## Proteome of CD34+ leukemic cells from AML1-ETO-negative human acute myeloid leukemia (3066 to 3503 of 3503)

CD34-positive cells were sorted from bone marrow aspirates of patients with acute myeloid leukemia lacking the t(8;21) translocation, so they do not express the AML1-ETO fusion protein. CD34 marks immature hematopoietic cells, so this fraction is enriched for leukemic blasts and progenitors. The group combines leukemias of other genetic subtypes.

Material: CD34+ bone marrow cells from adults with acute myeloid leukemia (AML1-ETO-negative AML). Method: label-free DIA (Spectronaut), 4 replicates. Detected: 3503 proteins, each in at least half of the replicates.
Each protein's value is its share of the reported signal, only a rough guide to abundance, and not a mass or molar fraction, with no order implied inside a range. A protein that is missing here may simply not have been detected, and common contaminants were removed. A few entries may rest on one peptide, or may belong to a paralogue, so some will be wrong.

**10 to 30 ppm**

| gene | protein name |
| --- | --- |
| ABCB7 | Iron-sulfur clusters transporter ABCB7, mitochondrial |
| ABCF2 | ATP-binding cassette sub-family F member 2 |
| ACAP2 | Arf-GAP with coiled-coil, ANK repeat and PH domain-containing protein 2 |
| ACOX1 | Peroxisomal acyl-coenzyme A oxidase 1 |
| ACSF2 | Medium-chain acyl-CoA ligase ACSF2, mitochondrial |
| ADGRA2 | Adhesion G protein-coupled receptor A2 |
| ADPGK | ADP-dependent glucokinase |
| AFG2A | ATPase family gene 2 protein homolog A |
| AHCYL1 | S-adenosylhomocysteine hydrolase-like protein 1 |
| AK4 | Adenylate kinase 4, mitochondrial |
| AK6 | Adenylate kinase isoenzyme 6 |
| ALDH3A2 | Aldehyde dehydrogenase family 3 member A2 |
| ALOX5 | Polyunsaturated fatty acid 5-lipoxygenase |
| ANXA3 | Annexin A3 |
| AP2A2 | AP-2 complex subunit alpha-2 |
| AP4S1 | AP-4 complex subunit sigma-1 |
| APOBEC3F | DNA dC->dU-editing enzyme APOBEC-3F |
| AQR | RNA helicase aquarius |
| ARB2A | Cotranscriptional regulator ARB2A |
| ARHGEF7 | Rho guanine nucleotide exchange factor 7 |
| ARID2 | AT-rich interactive domain-containing protein 2 |
| ARL14EP | ARL14 effector protein |
| ARMC1 | Armadillo repeat-containing protein 1 |
| ARPC1A | Actin-related protein 2/3 complex subunit 1A |
| ASCC2 | Activating signal cointegrator 1 complex subunit 2 |
| ATP2B1 | Plasma membrane calcium-transporting ATPase 1 |
| AUH | Methylglutaconyl-CoA hydratase, mitochondrial |
| BCAT1 | Branched-chain-amino-acid aminotransferase, cytosolic |
| BCS1L | Mitochondrial chaperone BCS1 |
| BIN1 | Myc box-dependent-interacting protein 1 |
| BLOC1S1 | Biogenesis of lysosome-related organelles complex 1 subunit 1 |
| BOD1L1 | Biorientation of chromosomes in cell division protein 1-like 1 |
| BRCC3 | Lys-63-specific deubiquitinase BRCC36 |
| BUD31 | Protein BUD31 homolog |
| C12orf57 | Protein C10 |
| C1orf174 | UPF0688 protein C1orf174 |
| CALCOCO2 | Calcium-binding and coiled-coil domain-containing protein 2 |
| CASP2 | Caspase-2 |
| CAV1 | Caveolin-1 |
| CCDC22 | Coiled-coil domain-containing protein 22 |
| CCDC25 | Coiled-coil domain-containing protein 25 |
| CCDC90B | Coiled-coil domain-containing protein 90B, mitochondrial |
| CCNK | Cyclin-K |
| CDC16 | Cell division cycle protein 16 homolog |
| CDK5 | Cyclin-dependent kinase 5 |
| CHD8 | Chromodomain-helicase-DNA-binding protein 8 |
| CIAO2B | Cytosolic iron-sulfur assembly component 2B |
| CKM | Creatine kinase M-type |
| CLC | Galectin-10 |
| CLYBL | Citramalyl-CoA lyase, mitochondrial |
| CMBL | Carboxymethylenebutenolidase homolog |
| CNST | Consortin |
| COG3 | Conserved oligomeric Golgi complex subunit 3 |
| COQ9 | Ubiquinone biosynthesis protein COQ9, mitochondrial |
| CREBBP | CREB-binding protein |
| CRYL1 | Lambda-crystallin homolog |
| CSNK1A1 | Casein kinase I isoform alpha |
| CST7 | Cystatin-F |
| CTCF | Transcriptional repressor CTCF |
| CTDP1 | RNA polymerase II subunit A C-terminal domain phosphatase |
| CUL1 | Cullin-1 |
| CYBRD1 | Plasma membrane ascorbate-dependent reductase CYBRD1 |
| DAGLB | Diacylglycerol lipase-beta |
| DAP3 | Small ribosomal subunit protein mS29 |
| DCTD | Deoxycytidylate deaminase |
| DENND4A | C-myc promoter-binding protein |
| DFFB | DNA fragmentation factor subunit beta |
| DHX30 | ATP-dependent RNA helicase DHX30 |
| DIAPH2 | Protein diaphanous homolog 2 |
| DLGAP4 | Disks large-associated protein 4 |
| DNAJC2 | DnaJ homolog subfamily C member 2 |
| DNAJC5 | DnaJ homolog subfamily C member 5 |
| DNAJC7 | DnaJ homolog subfamily C member 7 |
| DTD1 | D-aminoacyl-tRNA deacylase 1 |
| EDEM3 | ER degradation-enhancing alpha-mannosidase-like protein 3 |
| EFL1 | Elongation factor-like GTPase 1 |
| EIF2B3 | Translation initiation factor eIF2B subunit gamma |
| EIF4ENIF1 | Eukaryotic translation initiation factor 4E transporter |
| EP400 | E1A-binding protein p400 |
| EPB41L2 | Band 4.1-like protein 2 |
| ERCC5 | DNA excision repair protein ERCC-5 |
| FAM3C | Protein FAM3C |
| FDFT1 | Squalene synthase |
| FGD3 | FYVE, RhoGEF and PH domain-containing protein 3 |
| FLOT1 | Flotillin-1 |
| FNTA | Protein farnesyltransferase/geranylgeranyltransferase type-1 subunit alpha |
| GALK2 | N-acetylgalactosamine kinase |
| GET4 | Golgi to ER traffic protein 4 homolog |
| GGT5 | Glutathione hydrolase 5 proenzyme |
| GHITM | Growth hormone-inducible transmembrane protein |
| GIMAP2 | GTPase IMAP family member 2 |
| GLE1 | mRNA export factor GLE1 |
| GMIP | GEM-interacting protein |
| GNA13 | Guanine nucleotide-binding protein subunit alpha-13 |
| GNL1 | Guanine nucleotide-binding protein-like 1 |
| GOLGA2 | Golgin subfamily A member 2 |
| GOLGB1 | Golgin subfamily B member 1 |
| GPAT3 | Glycerol-3-phosphate acyltransferase 3 |
| GPATCH8 | G patch domain-containing protein 8 |
| GPR89A/GPR89B | Golgi pH regulator A |
| GTF2H2/GTF2H2C | General transcription factor IIH subunit 2 |
| GTF3C5 | General transcription factor 3C polypeptide 5 |
| H3C15 | Histone H3.2 |
| HAUS3 | HAUS augmin-like complex subunit 3 |
| HDHD2 | Haloacid dehalogenase-like hydrolase domain-containing protein 2 |
| HLA-DPA1 | HLA class II histocompatibility antigen, DP alpha 1 chain |
| HMBS | Porphobilinogen deaminase |
| HMG20A | High mobility group protein 20A |
| HNRNPLL | Heterogeneous nuclear ribonucleoprotein L-like |
| HSPA13 | Heat shock 70 kDa protein 13 |
| IFIT1 | Antiviral innate immune response effector IFIT1 |
| IGKC | Immunoglobulin kappa constant |
| INF2 | Inverted formin-2 |
| ING4 | Inhibitor of growth protein 4 |
| INPPL1 | Phosphatidylinositol 3,4,5-trisphosphate 5-phosphatase 2 |
| INTS14 | Integrator complex subunit 14 |
| INTS3 | Integrator complex subunit 3 |
| INTS4 | Integrator complex subunit 4 |
| INTS5 | Integrator complex subunit 5 |
| IPO11 | Importin-11 |
| ITGA5 | Integrin alpha-5 |
| ITGAM | Integrin alpha-M |
| KPNA1 | Importin subunit alpha-5 |
| KPNA4 | Importin subunit alpha-3 |
| KYNU | Kynureninase |
| LIMD1 | LIM domain-containing protein 1 |
| LPCAT1 | Lysophosphatidylcholine acyltransferase 1 |
| LSM1 | U6 snRNA-associated Sm-like protein LSm1 |
| LSS | Lanosterol synthase |
| LYAR | Cell growth-regulating nucleolar protein |
| MAD1L1 | Mitotic spindle assembly checkpoint protein MAD1 |
| MAN1A1 | Mannosyl-oligosaccharide 1,2-alpha-mannosidase IA |
| MAP4K4 | Mitogen-activated protein kinase kinase kinase kinase 4 |
| MAPK12 | Mitogen-activated protein kinase 12 |
| MARCKS | Myristoylated alanine-rich C-kinase substrate |
| MBD1 | Methyl-CpG-binding domain protein 1 |
| MCMBP | Mini-chromosome maintenance complex-binding protein |
| MDN1 | Midasin |
| MDP1 | Magnesium-dependent phosphatase 1 |
| MED21 | Mediator of RNA polymerase II transcription subunit 21 |
| MED23 | Mediator of RNA polymerase II transcription subunit 23 |
| MED4 | Mediator of RNA polymerase II transcription subunit 4 |
| MEPCE | 7SK snRNA methylphosphate capping enzyme |
| MLH1 | DNA mismatch repair protein Mlh1 |
| MMTAG2 | Multiple myeloma tumor-associated protein 2 |
| MOB1B/MOB1A | MOB kinase activator 1B |
| MPHOSPH8 | M-phase phosphoprotein 8 |
| MRFAP1 | MORF4 family-associated protein 1 |
| MRPL41 | Large ribosomal subunit protein mL41 |
| MRPL44 | Large ribosomal subunit protein mL44 |
| MRPS18C | Small ribosomal subunit protein bS18m |
| MRPS21 | Small ribosomal subunit protein bS21m |
| MRPS30 | Large ribosomal subunit protein mL65 |
| MTM1 | Myotubularin |
| MTOR | Serine/threonine-protein kinase mTOR |
| MX1 | Interferon-induced GTP-binding protein Mx1 |
| MX2 | Interferon-induced GTP-binding protein Mx2 |
| MYH4 | Myosin-4 |
| MYH8 | Myosin-8 |
| MYO9B | Unconventional myosin-IXb |
| MZT2B/MZT2A | Mitotic-spindle organizing protein 2B |
| NAF1 | H/ACA ribonucleoprotein complex non-core subunit NAF1 |
| NBAS | NBAS subunit of NRZ tethering complex |
| NDEL1/NDE1 | Nuclear distribution protein nudE-like 1 |
| NDUFAF4 | NADH dehydrogenase [ubiquinone] 1 alpha subcomplex assembly factor 4 |
| NIP7 | 60S ribosome subunit biogenesis protein NIP7 homolog |
| NKRF | NF-kappa-B-repressing factor |
| NPEPL1 | Probable aminopeptidase NPEPL1 |
| NPM3 | Nucleoplasmin-3 |
| NQO2 | Ribosyldihydronicotinamide dehydrogenase [quinone] |
| NRBP1 | Nuclear receptor-binding protein |
| NRM | Nurim |
| NUP188 | Nucleoporin NUP188 |
| OARD1 | ADP-ribose glycohydrolase OARD1 |
| ODF2 | Outer dense fiber protein 2 |
| OS9 | Protein OS-9 |
| OTUD6B | Deubiquitinase OTUD6B |
| PALM | Paralemmin-1 |
| PARP10 | Protein mono-ADP-ribosyltransferase PARP10 |
| PATL1 | Protein PAT1 homolog 1 |
| PCF11 | Pre-mRNA cleavage complex 2 protein Pcf11 |
| PDK1 | [Pyruvate dehydrogenase (acetyl-transferring)] kinase isozyme 1, mitochondrial |
| PDXDC1 | Pyridoxal-dependent decarboxylase domain-containing protein 1 |
| PGM2L1 | Glucose 1,6-bisphosphate synthase |
| PHF21A | PHD finger protein 21A |
| PHIP | PH-interacting protein |
| PHLPP1 | PH domain leucine-rich repeat-containing protein phosphatase 1 |
| PIK3C3 | Phosphatidylinositol 3-kinase catalytic subunit type 3 |
| PLD4 | 5'-3' exonuclease PLD4 |
| PLEKHA2 | Pleckstrin homology domain-containing family A member 2 |
| PNPLA6 | Patatin-like phospholipase domain-containing protein 6 |
| POR | NADPH--cytochrome P450 reductase |
| PPM1A | Protein phosphatase 1A |
| PPOX | Protoporphyrinogen oxidase |
| PPP1R21 | Protein phosphatase 1 regulatory subunit 21 |
| PPP6R3 | Serine/threonine-protein phosphatase 6 regulatory subunit 3 |
| PRIM2 | DNA primase large subunit |
| PRKD2 | Serine/threonine-protein kinase D2 |
| PRPF38A | Pre-mRNA-splicing factor 38A |
| PRPF38B | Pre-mRNA-splicing factor 38B |
| PRXL2A | Peroxiredoxin-like 2A |
| PTPN12 | Tyrosine-protein phosphatase non-receptor type 12 |
| PTPN23 | Tyrosine-protein phosphatase non-receptor type 23 |
| PTPRE | Receptor-type tyrosine-protein phosphatase epsilon |
| PXN | Paxillin |
| RAB27B | Ras-related protein Rab-27B |
| RAB37 | Ras-related protein Rab-37 |
| RAB7B | Ras-related protein Rab-7b |
| RAD54L2 | Helicase ARIP4 |
| RAP2C | Ras-related protein Rap-2c |
| RBBP6 | E3 ubiquitin-protein ligase RBBP6 |
| RBKS | Ribokinase |
| RBM19 | Probable RNA-binding protein 19 |
| RIN3 | Ras and Rab interactor 3 |
| RING1 | E3 ubiquitin-protein ligase RING1 |
| RMDN3 | Regulator of microtubule dynamics protein 3 |
| ROCK2 | Rho-associated protein kinase 2 |
| RP2 | Protein XRP2 |
| RPS29 | Small ribosomal subunit protein uS14 |
| RSBN1 | Lysine-specific demethylase 9 |
| RTCA | RNA 3'-terminal phosphate cyclase |
| RUSF1 | RUS family member 1 |
| SAMSN1 | SAM domain-containing protein SAMSN-1 |
| SCAF1 | Splicing factor, arginine/serine-rich 19 |
| SCAF11 | Protein SCAF11 |
| SCAF8 | SR-related and CTD-associated factor 8 |
| SCFD2 | Sec1 family domain-containing protein 2 |
| SCML2 | Sex comb on midleg-like protein 2 |
| SCOC | Short coiled-coil protein |
| SCPEP1 | Retinoid-inducible serine carboxypeptidase |
| SEC24B | Protein transport protein Sec24B |
| SEL1L | Protein sel-1 homolog 1 |
| SERPINB9 | Serpin B9 |
| SHFL | Shiftless antiviral inhibitor of ribosomal frameshifting protein |
| SLAIN2 | SLAIN motif-containing protein 2 |
| SLC4A1AP | Kanadaptin |
| SMARCD1 | SWI/SNF-related matrix-associated actin-dependent regulator of chromatin subfamily D member 1 |
| SMC4 | Structural maintenance of chromosomes protein 4 |
| SNTB1 | Beta-1-syntrophin |
| SOAT1 | Sterol O-acyltransferase 1 |
| SP110 | Sp110 nuclear body protein |
| SP3 | Transcription factor Sp3 |
| SPECC1 | Cytospin-B |
| SPOUT1 | 28S rRNA (uridine-N(3))-methyltransferase |
| STAG1 | Cohesin subunit SA-1 |
| STK38 | Serine/threonine-protein kinase 38 |
| STRIP1 | Striatin-interacting protein 1 |
| STX18 | Syntaxin-18 |
| SUDS3 | Sin3 histone deacetylase corepressor complex component SDS3 |
| SULT1A1 | Sulfotransferase 1A1 |
| TADA2B | Transcriptional adapter 2-beta |
| TAF4 | Transcription initiation factor TFIID subunit 4 |
| TAX1BP3 | Tax1-binding protein 3 |
| TBC1D10C | Carabin |
| TBC1D2 | TBC1 domain family member 2A |
| TEX30 | Testis-expressed protein 30 |
| TFCP2 | Alpha-globin transcription factor CP2 |
| THEM4 | Acyl-coenzyme A thioesterase THEM4 |
| TIMM22 | Mitochondrial import inner membrane translocase subunit Tim22 |
| TLK2/TLK1 | Serine/threonine-protein kinase tousled-like 2 |
| TMED8 | Protein TMED8 |
| TMEM160 | Transmembrane protein 160 |
| TMLHE | Trimethyllysine dioxygenase, mitochondrial |
| TMX4 | Thioredoxin-related transmembrane protein 4 |
| TOE1 | Target of EGR1 protein 1 |
| TOR1A | Torsin-1A |
| TOR1AIP2 | Torsin-1A-interacting protein 2 |
| TP53I3 | Quinone oxidoreductase PIG3 |
| TPK1 | Thiamine pyrophosphokinase 1 |
| TPM2 | Tropomyosin beta chain |
| TRAM1 | Translocating chain-associated membrane protein 1 |
| TRIM24 | Transcription intermediary factor 1-alpha |
| TRIM33 | E3 ubiquitin-protein ligase TRIM33 |
| TRIP12 | E3 ubiquitin-protein ligase TRIP12 |
| TRMT1L | tRNA (guanine(27)-N(2))-dimethyltransferase |
| TSEN34 | tRNA-splicing endonuclease subunit Sen34 |
| TSTD1 | Thiosulfate:glutathione sulfurtransferase |
| TUBGCP2 | Gamma-tubulin complex component 2 |
| TXNDC9 | Thioredoxin domain-containing protein 9 |
| TXNL4A | Thioredoxin-like protein 4A |
| UBAP2 | Ubiquitin-associated protein 2 |
| UBE2O | (E3-independent) E2 ubiquitin-conjugating enzyme |
| UBE4B | Ubiquitin conjugation factor E4 B |
| UBR7 | Putative E3 ubiquitin-protein ligase UBR7 |
| UHRF1 | E3 ubiquitin-protein ligase UHRF1 |
| UNC45A | Protein unc-45 homolog A |
| UPP2 | Uridine phosphorylase 2 |
| UQCC1 | Ubiquinol-cytochrome c reductase complex assembly factor 1 |
| UQCC3 | Ubiquinol-cytochrome-c reductase complex assembly factor 3 |
| USP15 | Ubiquitin carboxyl-terminal hydrolase 15 |
| UTP15 | U3 small nucleolar RNA-associated protein 15 homolog |
| UXT | Protein UXT |
| VAV3 | Guanine nucleotide exchange factor VAV3 |
| VPS33B | Vacuolar protein sorting-associated protein 33B |
| VPS37B | Vacuolar protein sorting-associated protein 37B |
| VRK3 | Serine/threonine-protein kinase VRK3 |
| WASHC2C | WASH complex subunit 2C |
| WDFY4 | WD repeat- and FYVE domain-containing protein 4 |
| WDR46 | WD repeat-containing protein 46 |
| WDR75 | WD repeat-containing protein 75 |
| WIZ | Protein Wiz |
| WNK1 | Serine/threonine-protein kinase WNK1 |
| XPO5 | Exportin-5 |
| XRCC4 | DNA repair protein XRCC4 |
| YARS2 | Tyrosine--tRNA ligase, mitochondrial |
| ZC3H13 | Zinc finger CCCH domain-containing protein 13 |
| ZFP91 | E3 ubiquitin-protein ligase ZFP91 |
| ZMYM3 | Zinc finger MYM-type protein 3 |
| ZNF131 | Zinc finger protein 131 |
| ZNF143 | Zinc finger protein 143 |
| ZNF185 | Zinc finger protein 185 |
| ZNF280D/ZNF280C | Zinc finger protein 280D |
| ZNF284 | Zinc finger protein 284 |
| ZNF787 | Zinc finger protein 787 |

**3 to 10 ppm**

| symbol | description |
| --- | --- |
| ACOT2 | Acyl-coenzyme A thioesterase 2, mitochondrial |
| ADAMTS6 | A disintegrin and metalloproteinase with thrombospondin motifs 6 |
| AGPAT1 | 1-acyl-sn-glycerol-3-phosphate acyltransferase alpha |
| ARFRP1 | ADP-ribosylation factor-related protein 1 |
| BLOC1S6 | Biogenesis of lysosome-related organelles complex 1 subunit 6 |
| BST2 | Bone marrow stromal antigen 2 |
| C17orf75 | Protein Njmu-R1 |
| CALML6 | Calmodulin-like protein 6 |
| CASQ1 | Calsequestrin-1 |
| CCDC97 | Coiled-coil domain-containing protein 97 |
| CDK2AP1 | Cyclin-dependent kinase 2-associated protein 1 |
| CDKN2AIPNL | CDKN2AIP N-terminal-like protein |
| CKMT2 | Creatine kinase S-type, mitochondrial |
| CYBC1 | Cytochrome b-245 chaperone 1 |
| CYFIP2 | Cytoplasmic FMR1-interacting protein 2 |
| CYP51A1 | Lanosterol 14-alpha demethylase |
| DCP1A | mRNA-decapping enzyme 1A |
| DDX19B | ATP-dependent RNA helicase DDX19B |
| EIF4E2 | Eukaryotic translation initiation factor 4E type 2 |
| EMC3 | ER membrane protein complex subunit 3 |
| ERC1 | ELKS/Rab6-interacting/CAST family member 1 |
| ESF1 | ESF1 homolog |
| EXOSC5 | Exosome complex component RRP46 |
| FKBP7 | Peptidyl-prolyl cis-trans isomerase FKBP7 |
| GBP4 | Guanylate-binding protein 4 |
| GBP5 | Guanylate-binding protein 5 |
| GEMIN7 | Gem-associated protein 7 |
| GPSM3 | G-protein-signaling modulator 3 |
| GSTZ1 | Maleylacetoacetate isomerase |
| H3-3A | Histone H3.3 |
| HEATR3 | HEAT repeat-containing protein 3 |
| HEATR5B | HEAT repeat-containing protein 5B |
| HLA-DMA | HLA class II histocompatibility antigen, DM alpha chain |
| HMCES | Abasic site processing protein HMCES |
| HPGDS | Hematopoietic prostaglandin D synthase |
| IAH1 | Isoamyl acetate-hydrolyzing esterase 1 homolog |
| IFT43 | Intraflagellar transport protein 43 homolog |
| IGFBP7 | Insulin-like growth factor-binding protein 7 |
| IMPA2 | Inositol monophosphatase 2 |
| ING3 | Inhibitor of growth protein 3 |
| INTS1 | Integrator complex subunit 1 |
| INTS10 | Integrator complex subunit 10 |
| INTS9 | Integrator complex subunit 9 |
| KCMF1 | E3 ubiquitin-protein ligase KCMF1 |
| LMBRD1 | Lysosomal cobalamin transport escort protein LMBD1 |
| MED1 | Mediator of RNA polymerase II transcription subunit 1 |
| MED24 | Mediator of RNA polymerase II transcription subunit 24 |
| MRPL30 | Large ribosomal subunit protein uL30m |
| MRPL58 | Large ribosomal subunit protein mL62 |
| MRPS2 | Small ribosomal subunit protein uS2m |
| MTMR9 | Myotubularin-related protein 9 |
| NCAPD2 | Condensin complex subunit 1 |
| NNMT | Nicotinamide N-methyltransferase |
| NOC4L | Nucleolar complex protein 4 homolog |
| NOM1 | Nucleolar MIF4G domain-containing protein 1 |
| NRDC | Nardilysin |
| NUP85 | Nuclear pore complex protein Nup85 |
| OAT | Ornithine aminotransferase, mitochondrial |
| ORC3 | Origin recognition complex subunit 3 |
| ORC4 | Origin recognition complex subunit 4 |
| PARP14 | Protein mono-ADP-ribosyltransferase PARP14 |
| PEA15 | Astrocytic phosphoprotein PEA-15 |
| PGM3 | Phosphoacetylglucosamine mutase |
| PIGT | GPI-anchor transamidase component PIGT |
| PIK3AP1 | Phosphoinositide 3-kinase adapter protein 1 |
| POLR3A | DNA-directed RNA polymerase III subunit RPC1 |
| PRORP | Mitochondrial ribonuclease P catalytic subunit |
| PTGS1 | Prostaglandin G/H synthase 1 |
| PUDP | Pseudouridine-5'-phosphatase |
| RAB31 | Ras-related protein Rab-31 |
| RBM7 | RNA-binding protein 7 |
| RELA | Transcription factor p65 |
| RETREG2 | Reticulophagy regulator 2 |
| RSRC1 | Serine/Arginine-related protein 53 |
| RXRB | Retinoic acid receptor RXR-beta |
| SELENOO | Protein adenylyltransferase SelO, mitochondrial |
| SEMG1 | Semenogelin-1 |
| SERPINA7 | Thyroxine-binding globulin |
| SERPINB10 | Serpin B10 |
| SETSIP | Protein SETSIP |
| SGF29 | SAGA-associated factor 29 |
| SKIC2 | Superkiller complex protein 2 |
| SLC27A1 | Long-chain fatty acid transport protein 1 |
| SLC27A3 | Long-chain fatty acid transport protein 3 |
| SLC35F6 | Solute carrier family 35 member F6 |
| SMG7 | Nonsense-mediated mRNA decay factor SMG7 |
| SPINDOC | Spindlin interactor and repressor of chromatin-binding protein |
| SRBD1 | S1 RNA-binding domain-containing protein 1 |
| TAF6 | Transcription initiation factor TFIID subunit 6 |
| TARS2 | Threonine--tRNA ligase, mitochondrial |
| TCF3 | Transcription factor E2-alpha |
| TEX10 | Testis-expressed protein 10 |
| TLR2 | Toll-like receptor 2 |
| TNPO2 | Transportin-2 |
| TPMT | Thiopurine S-methyltransferase |
| TPPP | Tubulin polymerization-promoting protein |
| TRMT6 | tRNA (adenine(58)-N(1))-methyltransferase non-catalytic subunit TRM6 |
| TTYH3 | Protein tweety homolog 3 |
| VPS45 | Vacuolar protein sorting-associated protein 45 |
| YTHDF1 | YTH domain-containing family protein 1 |

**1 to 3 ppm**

| gene | name |
| --- | --- |
| BSPRY | B box and SPRY domain-containing protein |
| CKS1B | Cyclin-dependent kinases regulatory subunit 1 |
| ELP4 | Elongator complex protein 4 |
| EP300 | Histone acetyltransferase p300 |
| FXR2 | RNA-binding protein FXR2 |
| GBF1 | Golgi-specific brefeldin A-resistance guanine nucleotide exchange factor 1 |
| HERC4 | Probable E3 ubiquitin-protein ligase HERC4 |
| HOOK1 | Protein Hook homolog 1 |
| ISG20 | Interferon-stimulated gene 20 kDa protein |
| LARP4 | La-related protein 4 |
| MRPL32 | Large ribosomal subunit protein bL32m |
| NOL4L | Nucleolar protein 4-like |
| OCIAD2 | OCIA domain-containing protein 2 |
| PHF2/PHF8 | Lysine-specific demethylase PHF2 |
| SEC24A | Protein transport protein Sec24A |
| STK17B | Serine/threonine-protein kinase 17B |
| TEC | Tyrosine-protein kinase Tec |
| TMEM167A | Protein kish-A |
| TNNC2 | Troponin C, skeletal muscle |

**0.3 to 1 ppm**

| gene | protein |
| --- | --- |
| CLK3 | Dual specificity protein kinase CLK3 |
| ING1 | Inhibitor of growth protein 1 |
| OGFOD2 | 2-oxoglutarate and iron-dependent oxygenase domain-containing protein 2 |
| SOX4 | Transcription factor SOX-4 |
| TMEM38B | Trimeric intracellular cation channel type B |